Title: Homo sapiens OR1M1, Olfactory receptor 1M1 [Q8NGA1]

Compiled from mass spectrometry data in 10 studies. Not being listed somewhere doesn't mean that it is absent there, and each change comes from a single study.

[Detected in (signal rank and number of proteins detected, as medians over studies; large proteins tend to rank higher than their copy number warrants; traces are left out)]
- HGEK-16 gingival keratinocytes (Homo sapiens with Aggregatibacter actinomycetemcomitans) [#790 of 3300 (1 study)]
- HUVEC [#1300 of 7900 (2 studies, 190 to 2400)]
- HGEK-16 gingival keratinocytes (Homo sapiens with Aggregatibacter aphrophilus with Aggregatibacter actinomycetemcomitans) [#880 of 3300 (1 study)]
- HGEK-16 gingival keratinocytes (Homo sapiens with Aggregatibacter aphrophilus) [#910 of 3300 (1 study)]
- HGEK-16 gingival keratinocytes [#980 of 3100 (1 study)]
- MelJuSo cells [#2600 of 6700 (1 study)]

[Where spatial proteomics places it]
- cytosol (UniProt gives cell membrane) [NCI-H1975 cells, SGBS adipocytes, SGBS preadipocytes]

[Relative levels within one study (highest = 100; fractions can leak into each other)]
- adipocytes 100, white adipose tissue 31, stromal vascular fraction 13

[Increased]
- day 60 vs day 5 of maturation, cTnC D65A mutant, in human iPSC-derived cardiomyocytes: 3.5-fold (n=3)
- day 3 vs day 0 of neuronal induction, 2D culture, in human ReNcell neural stem cells differentiated into neurons: 1.5-fold (n=2)

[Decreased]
- FAM134A/B/C, TEX264 and CCPG1 quintuple knockout vs wild type, in day-12 induced neurons derived from human H9 embryonic stem cells: 1.4-fold (n=3)

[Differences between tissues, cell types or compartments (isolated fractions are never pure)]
- primary adipocytes vs stromal vascular fraction, in Homo sapiens: 7.8-fold higher (n=7)
- whole adipose tissue vs stromal vascular fraction, in Homo sapiens: 2.5-fold higher (n=7)

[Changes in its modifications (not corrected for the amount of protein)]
- T279 and/or S291 phosphorylation (Q8NGA1): 2 µM rosiglitazone vs solvent control, in differentiated human SGBS adipocytes at day 12: 2.9-fold higher (n=4)